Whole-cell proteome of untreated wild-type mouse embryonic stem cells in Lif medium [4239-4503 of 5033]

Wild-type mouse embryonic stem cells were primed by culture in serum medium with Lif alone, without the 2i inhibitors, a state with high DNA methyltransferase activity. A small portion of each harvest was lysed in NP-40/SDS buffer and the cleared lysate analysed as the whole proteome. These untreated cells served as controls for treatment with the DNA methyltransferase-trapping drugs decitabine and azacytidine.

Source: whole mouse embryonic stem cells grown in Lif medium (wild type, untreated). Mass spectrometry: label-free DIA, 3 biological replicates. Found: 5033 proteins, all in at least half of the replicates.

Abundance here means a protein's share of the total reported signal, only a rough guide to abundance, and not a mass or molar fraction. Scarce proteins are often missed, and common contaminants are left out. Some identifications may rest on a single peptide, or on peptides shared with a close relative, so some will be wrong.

| gene | name | abundance (ppm) | found in |
| --- | --- | --- | --- |
| Gemin2 | Gem-associated protein 2 | 11 | 2/3 |
| Mrm1 | rRNA methyltransferase 1, mitochondrial | 11 | 2/3 |
| Stx7 | Syntaxin-7 | 11 | 2/3 |
| Q8C3W1 | Uncharacterized protein C1orf198 homolog | 11 | 2/3 |
| Cbs | Cystathionine beta-synthase | 11 | 2/3 |
| Raph1 | Ras association (RalGDS/AF-6) and pleckstrin homology domains 1 | 11 | 2/3 |
| Vps26b | Vacuolar protein sorting-associated protein 26B | 10 | 2/3 |
| Stk38l | Serine/threonine-protein kinase 38-like | 10 | 2/3 |
| Flcn | Folliculin | 10 | 2/3 |
| Fbxo38 | F-box only protein 38 | 10 | 2/3 |
| Nom1 | Nucleolar MIF4G domain-containing protein 1 | 10 | 2/3 |
| Ubr3 | E3 ubiquitin-protein ligase UBR3 | 10 | 2/3 |
| Custos | Protein CUSTOS | 10 | 2/3 |
| Steap3 | Metalloreductase STEAP3 | 10 | 2/3 |
| Zc3h10 | Zinc finger CCCH domain-containing protein 10 | 10 | 2/3 |
| Bod1l | Biorientation of chromosomes in cell division protein 1-like 1 | 10 | 2/3 |
| Eef1a2 | Elongation factor 1-alpha 2 | 10 | 2/3 |
| Slc49a4 | Solute carrier family 49 member 4 | 10 | 2/3 |
| Ndufb1 | NADH dehydrogenase [ubiquinone] 1 beta subcomplex subunit 1 | 10 | 2/3 |
| Uba5 | Ubiquitin-like modifier-activating enzyme 5 | 10 | 2/3 |
| Agap3 | Arf-GAP with GTPase, ANK repeat and PH domain-containing protein 3 | 10 | 2/3 |
| Baiap2 | BAR/IMD domain-containing adapter protein 2 | 10 | 2/3 |
| Cenpo | Centromere protein O | 10 | 2/3 |
| Aff4 | AF4/FMR2 family member 4 | 10 | 2/3 |
| Znf346 | Zinc finger protein 346 | 10 | 2/3 |
| Atg7 | Ubiquitin-like modifier-activating enzyme ATG7 | 10 | 2/3 |
| Rad54b | DNA repair and recombination protein RAD54B | 10 | 2/3 |
| Galnt7 | N-acetylgalactosaminyltransferase 7 | 10 | 2/3 |
| Diaph3 | Protein diaphanous homolog 3 | 10 | 2/3 |
| Rb1cc1 | RB1-inducible coiled-coil protein 1 | 10 | 2/3 |
| Cry1 | Cryptochrome-1 | 10 | 2/3 |
| Zfand6 | AN1-type zinc finger protein 6 | 10 | 2/3 |
| 2310022A10Rik | Uncharacterized protein C19orf47 homolog | 10 | 2/3 |
| Uevld | Ubiquitin-conjugating enzyme E2 variant 3 | 10 | 2/3 |
| Mrtfb | Myocardin-related transcription factor B | 10 | 2/3 |
| Os9 | Protein OS-9 | 10 | 2/3 |
| Abraxas2 | BRISC complex subunit Abraxas 2 | 10 | 2/3 |
| Ankrd11 | Ankyrin repeat domain-containing protein 11 | 10 | 2/3 |
| Fam234a | Protein FAM234A | 10 | 2/3 |
| Rad51ap1 | RAD51-associated protein 1 | 10 | 2/3 |
| Rap1gds1 | Rap1 GTPase-GDP dissociation stimulator 1 | 10 | 2/3 |
| Ctsc | Dipeptidyl peptidase 1 | 10 | 2/3 |
| Wdr59 | GATOR2 complex protein WDR59 | 10 | 2/3 |
| Rap2b | Ras-related protein Rap-2b | 10 | 2/3 |
| Galnt1 | Polypeptide N-acetylgalactosaminyltransferase 1 | 10 | 2/3 |
| Mien1 | Migration and invasion enhancer 1 | 10 | 2/3 |
| Creld2 | Protein disulfide isomerase Creld2 | 10 | 2/3 |
| Sos1 | Son of sevenless homolog 1 | 10 | 2/3 |
| Zbp1 | Z-DNA-binding protein 1 | 10 | 2/3 |
| Kank3 | KN motif and ankyrin repeat domain-containing protein 3 | 10 | 2/3 |
| Pisd | Phosphatidylserine decarboxylase proenzyme, mitochondrial | 10 | 2/3 |
| Zglp1 | GATA-type zinc finger protein 1 | 10 | 2/3 |
| Prr12 | Proline-rich protein 12 | 10 | 2/3 |
| Map3k20 | Mitogen-activated protein kinase kinase kinase 20 | 10 | 2/3 |
| Mms22l | Protein MMS22-like | 10 | 2/3 |
| Tbpl1 | TATA box-binding protein-like 1 | 10 | 2/3 |
| Mrpl3 | Large ribosomal subunit protein uL3m | 10 | 2/3 |
| Mkln1 | Muskelin | 10 | 2/3 |
| Ddx55 | ATP-dependent RNA helicase DDX55 | 9.9 | 2/3 |
| Zfp809 | Zinc finger protein 809 | 9.9 | 2/3 |
| Rad54l | DNA repair and recombination protein RAD54-like | 9.9 | 2/3 |
| Crtc2 | CREB-regulated transcription coactivator 2 | 9.9 | 2/3 |
| Fsd1 | Fibronectin type III and SPRY domain-containing protein 1 | 9.8 | 2/3 |
| Focad | Focadhesin | 9.8 | 2/3 |
| Iqgap3 | IQ motif containing GTPase activating protein 3 | 9.8 | 2/3 |
| Tp53rkb | EKC/KEOPS complex subunit Tp53rkb | 9.8 | 2/3 |
| Dbt | Lipoamide acyltransferase component of branched-chain alpha-keto acid dehydrogenase complex, mitochondrial | 9.8 | 2/3 |
| Uhrf1 | E3 ubiquitin-protein ligase UHRF1 | 9.8 | 2/3 |
| Manba | Beta-mannosidase | 9.8 | 2/3 |
| Ptk2b | Protein-tyrosine kinase 2-beta | 9.8 | 2/3 |
| Klhl11 | Kelch-like protein 11 | 9.8 | 2/3 |
| Rnpc3 | RNA-binding region-containing protein 3 | 9.8 | 2/3 |
| Ints12 | Integrator complex subunit 12 | 9.8 | 2/3 |
| Parp12 | Protein mono-ADP-ribosyltransferase PARP12 | 9.8 | 2/3 |
| Foxk2 | Forkhead box protein K2 | 9.7 | 2/3 |
| Slc39a7 | Zinc transporter SLC39A7 | 9.7 | 2/3 |
| Plekha5 | Pleckstrin homology domain containing, family A member 5 | 9.7 | 2/3 |
| Agrn | Agrin | 9.7 | 2/3 |
| Or6c76b | Olfactory receptor | 9.7 | 2/3 |
| Taf2 | Transcription initiation factor TFIID subunit 2 | 9.7 | 2/3 |
| Fam193a | Protein FAM193A | 9.7 | 2/3 |
| Akap11 | A kinase anchor protein 11 | 9.7 | 2/3 |
| Dmwd | Dystrophia myotonica WD repeat-containing protein | 9.7 | 2/3 |
| Ptpn12 | Tyrosine-protein phosphatase non-receptor type 12 | 9.7 | 2/3 |
| Dhps | Deoxyhypusine synthase | 9.7 | 2/3 |
| Alg11 | GDP-Man:Man(3)GlcNAc(2)-PP-Dol alpha-1,2-mannosyltransferase | 9.7 | 2/3 |
| Mkrn1 | E3 ubiquitin-protein ligase makorin-1 | 9.7 | 2/3 |
| Rictor | Rapamycin-insensitive companion of mTOR | 9.7 | 2/3 |
| Cwc25 | Pre-mRNA-splicing factor CWC25 homolog | 9.7 | 2/3 |
| Alg2 | Alpha-1,3/1,6-mannosyltransferase ALG2 | 9.7 | 2/3 |
| Pnkd | Paroxysmal nonkinesiogenic dyskinesia | 9.7 | 2/3 |
| Dmap1 | DNA methyltransferase 1-associated protein 1 | 9.6 | 2/3 |
| Snx6 | Sorting nexin-6 | 9.6 | 2/3 |
| Taf1c | TATA box-binding protein-associated factor RNA polymerase I subunit C | 9.6 | 2/3 |
| Lipt1 | Lipoyl amidotransferase LIPT1, mitochondrial | 9.6 | 2/3 |
| Abhd12 | Lysophosphatidylserine lipase ABHD12 | 9.6 | 2/3 |
| Pik3cb | Phosphatidylinositol 4,5-bisphosphate 3-kinase catalytic subunit beta isoform | 9.6 | 2/3 |
| Ca4 | Carbonic anhydrase 4 | 9.6 | 2/3 |
| Mib2 | E3 ubiquitin-protein ligase MIB2 | 9.6 | 2/3 |
| Sh3bp1 | SH3 domain-binding protein 1 | 9.6 | 2/3 |
| Ntan1 | Protein N-terminal asparagine amidohydrolase | 9.6 | 2/3 |
| Arhgap5 | Rho GTPase-activating protein 5 | 9.6 | 2/3 |
| Klf2 | Krueppel-like factor 2 | 9.6 | 2/3 |
| Cmas | N-acylneuraminate cytidylyltransferase | 9.6 | 2/3 |
| Znf518b | Zinc finger protein 518B | 9.6 | 2/3 |
| Ubl3 | Ubiquitin-like protein 3 | 9.5 | 2/3 |
| Phf10 | PHD finger protein 10 | 9.5 | 2/3 |
| Pdp2 | [Pyruvate dehydrogenase [acetyl-transferring]]-phosphatase 2, mitochondrial | 9.5 | 2/3 |
| Kat8 | Histone acetyltransferase KAT8 | 9.5 | 2/3 |
| Hsdl1 | Inactive hydroxysteroid dehydrogenase-like protein 1 | 9.5 | 2/3 |
| Satb2 | DNA-binding protein SATB2 | 9.5 | 2/3 |
| Ep400 | E1A-binding protein p400 | 9.5 | 2/3 |
| Adrb3 | Beta-3 adrenergic receptor | 9.5 | 2/3 |
| Myo1e | Unconventional myosin-Ie | 9.5 | 2/3 |
| Tagln | Transgelin | 9.5 | 2/3 |
| Cnot4 | CCR4-NOT transcription complex subunit 4 | 9.4 | 2/3 |
| Ankzf1 | tRNA endonuclease ANKZF1 | 9.4 | 2/3 |
| Recql5 | ATP-dependent DNA helicase Q5 | 9.4 | 2/3 |
| Rc3h1 | Roquin-1 | 9.4 | 2/3 |
| Eola1 | Protein EOLA1 | 9.4 | 2/3 |
| Gba1 | Lysosomal acid glucosylceramidase | 9.4 | 2/3 |
| Ncaph2 | Condensin-2 complex subunit H2 | 9.4 | 2/3 |
| Alkbh4 | Alpha-ketoglutarate-dependent dioxygenase alkB homolog 4 | 9.4 | 2/3 |
| Synrg | Synergin gamma | 9.3 | 2/3 |
| Rdh13 | Retinol dehydrogenase 13 | 9.3 | 2/3 |
| Rnf10 | E3 ubiquitin-protein ligase RNF10 | 9.3 | 2/3 |
| Septin6 | Septin-6 | 9.3 | 2/3 |
| Snip1 | Smad nuclear-interacting protein 1 | 9.3 | 2/3 |
| Abhd14a | Protein ABHD14A | 9.3 | 2/3 |
| Mtmr2 | Phosphatidylinositol-3,5-bisphosphate 3-phosphatase MTMR2 | 9.3 | 2/3 |
| Ripk3 | Receptor-interacting serine/threonine-protein kinase 3 | 9.3 | 2/3 |
| Nrap | Nebulin-related-anchoring protein | 9.3 | 2/3 |
| Klc2 | Kinesin light chain 2 | 9.3 | 2/3 |
| Mavs | Mitochondrial antiviral-signaling protein | 9.3 | 2/3 |
| Dcun1d3 | DCN1-like protein 3 | 9.3 | 2/3 |
| Ubr1 | E3 ubiquitin-protein ligase UBR1 | 9.3 | 2/3 |
| Pip4p1 | Type 1 phosphatidylinositol 4,5-bisphosphate 4-phosphatase | 9.3 | 2/3 |
| Usp1 | Ubiquitin carboxyl-terminal hydrolase 1 | 9.2 | 2/3 |
| Wdr7 | WD repeat-containing protein 7 | 9.2 | 2/3 |
| Map4k1 | Mitogen-activated protein kinase kinase kinase kinase 1 | 9.2 | 2/3 |
| Tut1 | Speckle targeted PIP5K1A-regulated poly(A) polymerase | 9.2 | 2/3 |
| Zfand5 | AN1-type zinc finger protein 5 | 9.2 | 3/3 |
| Amph | Amphiphysin | 9.2 | 2/3 |
| Emsy | BRCA2-interacting transcriptional repressor EMSY | 9.2 | 2/3 |
| Acbd5 | Acyl-CoA-binding domain-containing protein 5 | 9.2 | 2/3 |
| Fcho2 | F-BAR domain only protein 2 | 9.2 | 2/3 |
| Hal | Histidine ammonia-lyase | 9.2 | 2/3 |
| Dtx2 | Probable E3 ubiquitin-protein ligase DTX2 | 9.2 | 2/3 |
| Fam76a | Protein FAM76A | 9.2 | 2/3 |
| Mysm1 | Deubiquitinase MYSM1 | 9.1 | 2/3 |
| Thoc7 | THO complex subunit 7 homolog | 9.1 | 2/3 |
| Wdr81 | WD repeat-containing protein 81 | 9.1 | 2/3 |
| Q5XFZ0 | UPF0711 protein C18orf21 homolog | 9.1 | 2/3 |
| Mterf2 | Transcription termination factor 2, mitochondrial | 9.1 | 2/3 |
| Dgcr8 | Microprocessor complex subunit DGCR8 | 9.1 | 2/3 |
| Cdan1 | Codanin-1 | 9.1 | 2/3 |
| Stxbp3 | Syntaxin-binding protein 3 | 9.1 | 2/3 |
| Ift22 | Intraflagellar transport protein 22 homolog | 9.1 | 2/3 |
| Tmed5 | Transmembrane emp24 domain-containing protein 5 | 9.1 | 2/3 |
| Plekha1 | Pleckstrin homology domain-containing family A member 1 | 9 | 2/3 |
| Tet1 | Methylcytosine dioxygenase TET1 | 9 | 2/3 |
| Unc119 | Protein unc-119 homolog A | 9 | 2/3 |
| Fgfr1 | Fibroblast growth factor receptor 1 | 9 | 2/3 |
| Cacna1a | Voltage-dependent P/Q-type calcium channel subunit alpha-1A | 9 | 2/3 |
| Ndrg3 | Protein NDRG3 | 9 | 2/3 |
| Gm10324 |  | 9 | 2/3 |
| Arl15 | ADP-ribosylation factor-like protein 15 | 9 | 2/3 |
| Khdc4 | KH homology domain-containing protein 4 | 9 | 2/3 |
| Atad5 | ATPase family AAA domain-containing protein 5 | 9 | 2/3 |
| Map3k2 | Mitogen-activated protein kinase kinase kinase 2 | 9 | 2/3 |
| Slc4a7 | Sodium bicarbonate cotransporter 3 | 9 | 2/3 |
| Trabd | TraB domain-containing protein | 9 | 2/3 |
| Rad17 | Cell cycle checkpoint protein RAD17 | 8.9 | 2/3 |
| Mrpl48 | Large ribosomal subunit protein mL48 | 8.9 | 2/3 |
| Slc25a28 | Mitoferrin-2 | 8.9 | 2/3 |
| Bcr | Breakpoint cluster region protein | 8.9 | 2/3 |
| Ccdc174 | Coiled-coil domain-containing protein 174 | 8.9 | 2/3 |
| Npat | Protein NPAT | 8.9 | 2/3 |
| Pkd2 | Polycystin-2 | 8.9 | 2/3 |
| Kctd9 | BTB/POZ domain-containing protein KCTD9 | 8.9 | 2/3 |
| Dhx57 | Putative ATP-dependent RNA helicase DHX57 | 8.9 | 2/3 |
| Sbf1 | Myotubularin-related protein 5 | 8.8 | 2/3 |
| Mtmr12 | Myotubularin-related protein 12 | 8.8 | 2/3 |
| Ints14 | Integrator complex subunit 14 | 8.8 | 2/3 |
| Lrch2 | Leucine-rich repeat and calponin homology domain-containing protein 2 | 8.8 | 2/3 |
| Dbf4 | Protein DBF4 homolog A | 8.8 | 2/3 |
| Tmco6 | Transmembrane and coiled-coil domain-containing protein 6 | 8.8 | 2/3 |
| Ythdf3 | YTH domain-containing family protein 3 | 8.8 | 2/3 |
| Csnk1g1 | Casein kinase I isoform gamma-1 | 8.8 | 2/3 |
| H2-D1 | H-2 class I histocompatibility antigen, D-B alpha chain | 8.8 | 2/3 |
| Bloc1s1 | Biogenesis of lysosome-related organelles complex 1 subunit 1 | 8.7 | 2/3 |
| Sel1l | Protein sel-1 homolog 1 | 8.7 | 2/3 |
| Pcmtd2 | Protein-L-isoaspartate O-methyltransferase domain-containing protein 2 | 8.7 | 2/3 |
| Edem3 | ER degradation-enhancing alpha-mannosidase-like protein 3 | 8.7 | 2/3 |
| Ndufa4l2 | NADH dehydrogenase [ubiquinone] 1 alpha subcomplex subunit 4-like 2 | 8.7 | 2/3 |
| Dgkz | Diacylglycerol kinase zeta | 8.7 | 2/3 |
| Isca1 | Iron-sulfur cluster assembly 1 homolog, mitochondrial | 8.7 | 2/3 |
| Vrk1 | Serine/threonine-protein kinase VRK1 | 8.7 | 2/3 |
| Phlda2 | Pleckstrin homology-like domain family A member 2 | 8.7 | 2/3 |
| Cenpp | Centromere protein P | 8.7 | 2/3 |
| Kif1a | Kinesin-like protein KIF1A | 8.7 | 2/3 |
| Chrd | Chordin | 8.7 | 2/3 |
| Nkiras2 | NF-kappa-B inhibitor-interacting Ras-like protein 2 | 8.6 | 2/3 |
| Crot | Peroxisomal carnitine O-octanoyltransferase | 8.6 | 2/3 |
| Cln5 | Bis(monoacylglycero)phosphate synthase CLN5 | 8.6 | 2/3 |
| Agl | Glycogen debranching enzyme | 8.6 | 2/3 |
| Spag5 | Sperm-associated antigen 5 | 8.6 | 2/3 |
| Smad4 | Mothers against decapentaplegic homolog 4 | 8.6 | 2/3 |
| Slc30a5 | Proton-coupled zinc antiporter SLC30A5 | 8.6 | 2/3 |
| Ccnh | Cyclin-H | 8.6 | 2/3 |
| Ripor1 | Rho family-interacting cell polarization regulator 1 | 8.6 | 2/3 |
| Nsmce1 | Non-structural maintenance of chromosomes element 1 homolog | 8.6 | 2/3 |
| Wdr44 | WD repeat-containing protein 44 | 8.6 | 2/3 |
| Tbc1d1 | TBC1 domain family member 1 | 8.5 | 2/3 |
| Magt1 | Dolichyl-diphosphooligosaccharide--protein glycosyltransferase subunit MAGT1 | 8.5 | 2/3 |
| Gpatch11 | G patch domain-containing protein 11 | 8.5 | 2/3 |
| Cep192 | Centrosomal protein 192 | 8.5 | 2/3 |
| Cog3 | Conserved oligomeric Golgi complex subunit 3 | 8.5 | 2/3 |
| Prkd3 | Serine/threonine-protein kinase D3 | 8.5 | 2/3 |
| Med19 | Mediator of RNA polymerase II transcription subunit 19 | 8.5 | 2/3 |
| Utp14b | U3 small nucleolar RNA-associated protein 14 homolog B | 8.5 | 2/3 |
| Adat2 | tRNA-specific adenosine deaminase 2 | 8.5 | 2/3 |
| Pan2 | PAN2-PAN3 deadenylation complex catalytic subunit Pan2 | 8.5 | 2/3 |
| Bbc3 | Bcl-2-binding component 3 | 8.5 | 2/3 |
| Iqgap2 | Ras GTPase-activating-like protein IQGAP2 | 8.5 | 2/3 |
| Flad1 | FAD synthase | 8.5 | 2/3 |
| Ptcd1 | Pentatricopeptide repeat-containing protein 1, mitochondrial | 8.5 | 2/3 |
| Ndufaf5 | Arginine-hydroxylase NDUFAF5, mitochondrial | 8.4 | 2/3 |
| Tfe3 | Transcription factor E3 | 8.4 | 2/3 |
| Mindy1 | Ubiquitin carboxyl-terminal hydrolase MINDY-1 | 8.4 | 2/3 |
| Hagh | Hydroxyacylglutathione hydrolase, mitochondrial | 8.4 | 2/3 |
| Mpp7 | MAGUK p55 subfamily member 7 | 8.4 | 2/3 |
| Rps24 | Small ribosomal subunit protein eS24 | 8.4 | 2/3 |
| Exd2 | Exonuclease 3'-5' domain-containing protein 2 | 8.4 | 2/3 |
| Llph | Protein LLP homolog | 8.4 | 2/3 |
| Ncapd3 | Condensin-2 complex subunit D3 | 8.4 | 2/3 |
| Fn3krp | Ketosamine-3-kinase | 8.4 | 2/3 |
| Ercc6 | DNA excision repair protein ERCC-6 | 8.4 | 2/3 |
| Smg5 | Nonsense-mediated mRNA decay factor SMG5 | 8.4 | 2/3 |
| Rigi | Antiviral innate immune response receptor RIG-I | 8.4 | 2/3 |
| Agpat4 | 1-acyl-sn-glycerol-3-phosphate acyltransferase delta | 8.4 | 2/3 |
| Khdc3 | KH domain-containing protein 3 | 8.3 | 2/3 |
| Nsun6 | tRNA (cytosine(72)-C(5))-methyltransferase NSUN6 | 8.3 | 2/3 |
| Hs2st1 | Heparan sulfate 2-O-sulfotransferase 1 | 8.3 | 2/3 |
| Gosr2 | Golgi SNAP receptor complex member 2 | 8.3 | 2/3 |
| Chkb | Choline/ethanolamine kinase | 8.3 | 2/3 |
| Dtl | Denticleless protein homolog | 8.3 | 2/3 |
| Arfgef1 | Brefeldin A-inhibited guanine nucleotide-exchange protein 1 | 8.3 | 2/3 |
| Chmp3 | Charged multivesicular body protein 3 | 8.3 | 2/3 |
| Pinx1 | PIN2/TERF1-interacting telomerase inhibitor 1 | 8.3 | 2/3 |
| Tax1bp1 | Tax1-binding protein 1 homolog | 8.3 | 2/3 |
| Vps52 | Vacuolar protein sorting-associated protein 52 homolog | 8.3 | 2/3 |
| Desi1 | Desumoylating isopeptidase 1 | 8.3 | 2/3 |
| Eri1 | 3'-5' exoribonuclease 1 | 8.3 | 2/3 |
| Gga1 | ADP-ribosylation factor-binding protein GGA1 | 8.3 | 2/3 |
| Wdfy1 | WD repeat and FYVE domain-containing protein 1 | 8.3 | 2/3 |
| Fbxl15 | F-box/LRR-repeat protein 15 | 8.3 | 2/3 |
| Nudt19 | Acyl-coenzyme A diphosphatase NUDT19 | 8.3 | 2/3 |
| Aplf | Aprataxin and PNK-like factor | 8.3 | 2/3 |
| Rasa1 | Ras GTPase-activating protein 1 | 8.3 | 2/3 |
| Lyn | Tyrosine-protein kinase Lyn | 8.3 | 2/3 |
| Gtpbp6 | Putative GTP-binding protein 6 | 8.3 | 2/3 |
| Ngrn | Neugrin | 8.2 | 2/3 |
| Btf3l4 | Transcription factor BTF3 homolog 4 | 8.2 | 2/3 |
| Kat6b | Histone acetyltransferase KAT6B | 8.2 | 2/3 |